== esxD (Type VII secretion system extracellular protein D), Staphylococcus aureus ==

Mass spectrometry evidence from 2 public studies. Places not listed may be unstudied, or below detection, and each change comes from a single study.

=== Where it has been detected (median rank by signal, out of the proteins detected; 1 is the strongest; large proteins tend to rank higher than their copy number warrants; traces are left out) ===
* cultured cells [rank 1300 of 1900 (1 study)]

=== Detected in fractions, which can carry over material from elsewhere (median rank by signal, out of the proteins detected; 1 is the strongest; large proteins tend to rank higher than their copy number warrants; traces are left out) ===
* cultured cells, culture medium [rank 350 of 1400 (1 study)]

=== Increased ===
* growth in milk vs growth on BHI [Staphylococcus aureus JE2 (MRSA) cultures grown on agar]: quantified only in Milk (n=5)
* growth in milk vs growth on bovine serum [Staphylococcus aureus JE2 (MRSA) cultures grown on agar]: quantified only in Milk (n=5)

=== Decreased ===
* 16 h vs 3 h of growth [cells of Staphylococcus aureus USA300 LAC grown in TSB]: 1.8× (n=4)
* 16 h vs 3 h of growth [secreted proteins from Staphylococcus aureus USA300 LAC cultures grown in TSB]: 2.4× (n=4)